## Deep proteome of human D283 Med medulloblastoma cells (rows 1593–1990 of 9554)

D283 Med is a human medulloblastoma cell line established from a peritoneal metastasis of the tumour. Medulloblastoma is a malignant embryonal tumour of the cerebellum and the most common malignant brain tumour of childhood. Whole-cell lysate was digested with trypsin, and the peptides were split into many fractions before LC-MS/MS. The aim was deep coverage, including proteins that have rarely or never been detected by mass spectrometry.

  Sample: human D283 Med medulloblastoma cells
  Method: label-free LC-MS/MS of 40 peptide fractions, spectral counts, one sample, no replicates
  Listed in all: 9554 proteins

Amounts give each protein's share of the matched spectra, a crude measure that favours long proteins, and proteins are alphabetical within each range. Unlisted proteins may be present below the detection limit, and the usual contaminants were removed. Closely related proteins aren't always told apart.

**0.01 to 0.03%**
AATF; ABCB10; ABCC4; ABTB2; ACAD8; ACADSB; ACO1; ACOX3; ACTR1A; ACTR3; ADD1; AFF4; AFG2B; AKAP1; ALDH1B1; ALDH4A1; ALS2; ANKRD27; ANO6; ANXA11; AP1M1; AP3B2; ARFGAP2; ARHGAP17; ARHGAP4.
ARHGEF1; ARHGEF12; ARL8B; ASS1; ATAD2B; ATP1A3; ATP1B3; ATP8A1; BCKDHA; BCL9L; BCS1L; BEND3; BLM; BLMH; BLTP1; BLTP3B; BLVRB; BOP1; BRCA1; BRWD1; BSG; C2CD3; CALB1; CAPRIN1; CARHSP1.
CARS1; CCDC51; CCDC85C; CCDC88A; CDK5RAP2; CELSR2; CEMIP; CEP250; CES1; CHAF1A; CHD1; CIP2A; CLCC1; CLIC4; CNBP; CNDP2; CNP; COPE; COPG2; CRAT; CREBBP; CSTF2; CSTF2T; CTH; CTNNAL1.
CTNNBL1; CUL2; CYB5R1; CYB5R3; DAG1; DCAF7; DCTN2; DDX20; DDX28; DDX31; DDX47; DDX51; DENND4A; DEPTOR; DGLUCY; DHX33; DIS3L2; DNA2; DNAAF5; DPYD; DTYMK; DYRK1A; ECT2; EIF3F; EIF3H.
EIF3M; EIF4G3; EML3; EPHB3; EPHX1; EPS15L1; EPS8; ERBB2; ERCC3; ERLIN1; ERO1A; ERP44; ESYT2; ETFDH; EXD2; EXOC2; EXOC7; EZH2; FADS2; FAM91A1; FANCD2; FASTKD2; FASTKD5; FAT1; FGFR2.
FKBP15; FKBP8; FLAD1; FLOT2; FOXRED2; G6PD; GAA; GARS1; GNA13; GON4L; GOSR1; GOT1; GPC6; GPKOW; GSPT1; GSR; H6PD; HARS2; HAUS6; HDAC1; HINT1; HIP1R; HSPG2; IBTK; IDH1.
IDH2; IDH3B; IGF2BP2; INF2; IRF2BP1; ISOC1; ITCH; IVD; JCAD; JUP; KARS1; KAT7; KDM1B; KIAA1671; KIF23; KIF2A; KRR1; LAPTM4B; LARP4; LARP7; LARS2; LBR; LIG1; LMAN2L; LMO7.
LSG1; LSM14A; LSS; LUC7L3; MAB21L2; MACO1; MAGOH; MAOA; MAP2K2; MAP7D1; MAPKBP1; MAPRE1; MCC; MED17; MED24; METAP1; MGST3; MIDEAS; MIS18BP1; MON2; MRPL15; MRPL38; MRPL39; MRPL49; MRPS27.
MRPS7; MRTO4; MTNAP1; MYO1E; NACC1; NAMPT; NAPA; NBEA; NCOA3; NCOA5; NDUFAF4; NHLRC2; NISCH; NOL8; NOP14; NPAT; NPLOC4; NUP85; OLA1; OPLAH; ORC3; OTX2; PANK4; PARK7; PARP2.
PCDH8; PCMT1; PEG3; PGLS; PGRMC1; PHF14; PHF5A; PHKA2; PIGO; PIGT; PIWIL2; PLAA; PLEKHA7; PLIN2; PLK1; PLPPR4; PNO1; POMGNT2; POMT2; PPAT; PPIF; PPIH; PPIL2; PPOX; PPP1R10.
PRDX2; PRKCSH; PRPF31; PSMA3; PSMA6; PSMD12; PTCD3; PTGFRN; PTPRS; PUS1; QKI; RAB1B; RAC3; RACGAP1; RAF1; RALGAPA1; RAVER1; RB1CC1; RBBP5; RBBP7; RBM17; RBM19; RBM20; RBM22; RBM33.
RBM6; RCL1; RCOR1; RHOC; RIOX2; RNF40; ROBO1; RPF1; RPL31; RPLP1; RPS20; RSBN1; RXRB; SAE1; SALL1; SAMD1; SAMHD1; SAP130; SAP18; SCAF4; SCAMP1; SCCPDH; SCYL2; SDHB; SEC23IP.
SEC24B; SEMA6D; SENP5; SETDB1; SEZ6; SFXN3; SH3D19; SIPA1L2; SLC25A10; SLC27A4; SLC37A4; SLC4A1AP; SLC4A2; SMARCA2; SMC5; SMS; SNX27; SOD2; SPAG5; SPATA20; SPATS2; SPG11; SPG7; SREBF2; SRP68.
SRRM1; SRSF9; SSR4; STMN1; STT3B; STXBP1; STXBP3; SUCLG2; SUZ12; TAB1; TAF1; TBL2; TBRG4; TCEA3; TCF12; TCF3; TECR; TFIP11; THBS1; THEM6; TIMM44; TKFC; TM9SF3; TMEM131; TMEM161A.
TMEM65; TNPO3; TNRC6B; TNRC6C; TOP3B; TRIM24; TRIM33; TRIP13; TRMT2A; TTC13; TTC17; TUBB6; TUT4; TXNDC5; UBE2N; UBE3A; UBR2; UFSP2; UGDH; UHRF2; UNC45A; USO1; USP19; UTP18; UTP25.
VARS2; VLDLR; VPS13D; VPS16; VPS33A; VPS39; VPS45; WDR26; WDR46; WDR81; WLS; XXYLT1; YTHDF2; ZC3H7A; ZCCHC8; ZFYVE26; ZKSCAN8; ZMPSTE24; ZMYND8; ZNF281; ZNFX1; ZW10; ZZEF1.